Human glioblastoma: microdissected cellular region versus the whole FFPE section

A histology-based deep-learning tool divided an FFPE section of a human IDH-wild-type glioblastoma into regions of similar appearance. One densely cellular region (the red partition) was laser-microdissected from replicate sections and compared with the entire section from the same tumour. The whole section blends this region with other tumour areas, vessels and surrounding tissue.

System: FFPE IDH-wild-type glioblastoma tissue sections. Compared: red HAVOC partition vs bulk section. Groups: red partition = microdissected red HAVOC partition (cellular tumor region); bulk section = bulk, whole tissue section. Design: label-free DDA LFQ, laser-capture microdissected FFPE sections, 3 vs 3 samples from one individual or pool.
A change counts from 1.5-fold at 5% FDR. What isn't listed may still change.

Of 1644 proteins tested, 24 were higher and 62 lower in “red partition” than in “bulk section”.

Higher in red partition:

| gene | description | fold change | q |
| --- | --- | --- | --- |
| UBQLN2 | Ubiquilin-2 | 2.4× | 0.05 |
| BANF1 | Barrier-to-autointegration factor | 2.1× | 0.04 |
| H2AX/H2AC1 | Histone H2AX | 2.1× | 0.02 |
| SCRIB | Protein scribble homolog | 2× | 0.05 |
| MCM7 | DNA replication licensing factor MCM7 | 1.9× | 0.04 |
| RPL17 | Large ribosomal subunit protein uL22 | 1.8× | 0.03 |
| TRA2B | Transformer-2 protein homolog beta | 1.8× | 0.03 |
| SRSF10 | Serine/arginine-rich splicing factor 10 | 1.7× | 0.04 |
| QARS1 | Glutamine--tRNA ligase | 1.7× | 0.04 |
| CIRBP | Cold-inducible RNA-binding protein | 1.7× | 0.01 |
| HSP90AB2P | Putative heat shock protein HSP 90-beta 2 | 1.7× | 0.04 |
| UPF1 | Regulator of nonsense transcripts 1 | 1.7× | 0.03 |
| CHD4 | Chromodomain-helicase-DNA-binding protein 4 | 1.7× | 0.03 |
| PRMT1 | Protein arginine N-methyltransferase 1 | 1.6× | 0.04 |
| MATR3 | Matrin-3 | 1.6× | 0.03 |
| RPS17 | Small ribosomal subunit protein eS17 | 1.6× | 0.04 |
| PTBP1 | Polypyrimidine tract-binding protein 1 | 1.6× | 0.04 |
| RSL1D1 | Ribosomal L1 domain-containing protein 1 | 1.6× | 0.05 |
| FBL | rRNA 2'-O-methyltransferase fibrillarin | 1.6× | 0.04 |
| RPL9 | Large ribosomal subunit protein uL6 | 1.5× | 0.02 |
| U2AF2 | Splicing factor U2AF 65 kDa subunit | 1.5× | 0.05 |
| ARHGEF7 | Rho guanine nucleotide exchange factor 7 | 1.5× | 0.05 |
| EIF5A | Eukaryotic translation initiation factor 5A-1 | 1.5× | 0.04 |
| ABHD10 | Palmitoyl-protein thioesterase ABHD10, mitochondrial | 1.5× | 0.04 |

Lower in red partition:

| symbol | description | fold change | q |
| --- | --- | --- | --- |
| NDRG1 | Protein NDRG1 | 3.7× | 0.01 |
| VTN | Vitronectin | 3.7× | 0.02 |
| COL1A1 | Collagen alpha-1(I) chain | 3.4× | 0.04 |
| NNMT | Nicotinamide N-methyltransferase | 2.8× | 0.04 |
| AKAP12 | A-kinase anchor protein 12 | 2.7× | 0.04 |
| CLU | Clusterin | 2.7× | 0.01 |
| NAMPT | Nicotinamide phosphoribosyltransferase | 2.7× | 0.01 |
| MAPK3 | Mitogen-activated protein kinase 3 | 2.6× | 0.02 |
| ERO1A | ERO1-like protein alpha | 2.6× | 0.04 |
| TMSB4X | Thymosin beta-4 | 2.6× | 0.02 |
| FGG | Fibrinogen gamma chain | 2.5× | 0.02 |
| FGB | Fibrinogen beta chain | 2.4× | 0.02 |
| C9 | Complement component C9 | 2.3× | 0.04 |
| TAGLN | Transgelin | 2.3× | 0.04 |
| FTH1 | Ferritin heavy chain | 2.1× | 0.04 |
| ENO2 | Gamma-enolase | 2.1× | 0.02 |
| SUGT1 | Protein SGT1 homolog | 2.1× | 0.01 |
| LNPK | Endoplasmic reticulum junction formation protein lunapark | 2× | 0.02 |
| TBCB | Tubulin-folding cofactor B | 2× | 0.02 |
| CHI3L1 | Chitinase-3-like protein 1 | 2× | 0.04 |
| ITIH2 | Inter-alpha-trypsin inhibitor heavy chain H2 | 2× | 0.01 |
| CA3 | Carbonic anhydrase 3 | 2× | 0.04 |
| CBR3 | Carbonyl reductase [NADPH] 3 | 2× | 0.02 |
| APOE | Apolipoprotein E | 1.9× | 0.02 |
| HSPA2 | Heat shock-related 70 kDa protein 2 | 1.9× | 0.02 |
| STX7 | Syntaxin-7 | 1.9× | 0.02 |
| S100A6 | Protein S100-A6 | 1.9× | 0.02 |
| SLC2A1 | Solute carrier family 2, facilitated glucose transporter member 1 | 1.9× | 0.04 |
| VAT1 | Synaptic vesicle membrane protein VAT-1 homolog | 1.9× | 0.02 |
| EIF5 | Eukaryotic translation initiation factor 5 | 1.8× | 0.04 |
| HSPA6/HSPA7 | Heat shock 70 kDa protein 6 | 1.8× | 0.04 |
| IGKV3-11/IGKV3D-11 | Immunoglobulin kappa variable 3-11 | 1.8× | 0.04 |
| IGKV2-28/IGKV2-40/IGKV2D-28/… | Immunoglobulin kappa variable 2-28 | 1.8× | 0.04 |
| CAPG | Macrophage-capping protein | 1.8× | 0.04 |
| TUBB2A | Tubulin beta-2A chain | 1.8× | 0.03 |
| GLIPR2 | Golgi-associated plant pathogenesis-related protein 1 | 1.8× | 0.03 |
| HIGD1A | HIG1 domain family member 1A, mitochondrial | 1.8× | 0.04 |
| SH3GL2 | Endophilin-A1 | 1.8× | 0.04 |
| PGM2L1 | Glucose 1,6-bisphosphate synthase | 1.8× | 0.04 |
| SLC25A3 | Solute carrier family 25 member 3 | 1.8× | 0.04 |
| BSG | Basigin | 1.8× | 0.04 |
| ITIH1 | Inter-alpha-trypsin inhibitor heavy chain H1 | 1.7× | 0.02 |
| TMED9 | Transmembrane emp24 domain-containing protein 9 | 1.7× | 0.03 |
| UBE2M | NEDD8-conjugating enzyme Ubc12 | 1.7× | 0.04 |
| ANKRD30A | Ankyrin repeat domain-containing protein 30A | 1.7× | 0.04 |
| ALDOA | Fructose-bisphosphate aldolase A | 1.7× | 0.04 |
| NIPSNAP2 | Protein NipSnap homolog 2 | 1.7× | 0.04 |
| UBE2V1 | Ubiquitin-conjugating enzyme E2 variant 1 | 1.7× | 0.03 |
| PALM | Paralemmin-1 | 1.7× | 0.05 |
| ZYX | Zyxin | 1.7× | 0.02 |
| SYNM | Synemin | 1.6× | 0.05 |
| DLST | Dihydrolipoyllysine-residue succinyltransferase component of 2-oxoglutarate dehydrogenase complex, mitochondrial | 1.6× | 0.04 |
| TMSB10 | Thymosin beta-10 | 1.6× | 0.02 |
| PTX3 | Pentraxin-related protein PTX3 | 1.6× | 0.04 |
| FKBP1A | Peptidyl-prolyl cis-trans isomerase FKBP1A | 1.6× | 0.04 |
| RAB11A/RAB11B | Ras-related protein Rab-11A | 1.5× | 0.04 |
| PGK1 | Phosphoglycerate kinase 1 | 1.5× | 0.04 |
| AARS1 | Alanine--tRNA ligase, cytoplasmic | 1.5× | 0.02 |
| RAD23A | UV excision repair protein RAD23 homolog A | 1.5× | 0.04 |
| VPS35 | Vacuolar protein sorting-associated protein 35 | 1.5× | 0.04 |
| PSMB5 | Proteasome subunit beta type-5 | 1.5× | 0.04 |
| PHGDH | D-3-phosphoglycerate dehydrogenase | 1.5× | 0.04 |

Higher in the microdissected region are DNA replication licensing (MCM7), ribosomal, nucleolar (fibrillarin, RSL1D1) and splicing proteins, a pattern typical of actively growing cells. Lower are hypoxia-responsive proteins such as NDRG1, the glucose transporter SLC2A1, ERO1A and PGK1, together with plasma proteins (vitronectin, fibrinogen chains, complement C9) and collagen I. This fits a proliferative, better-oxygenated region being diluted in the whole section by hypoxic, vascular and stromal areas. Both groups' replicates are repeat sections from a single tumour.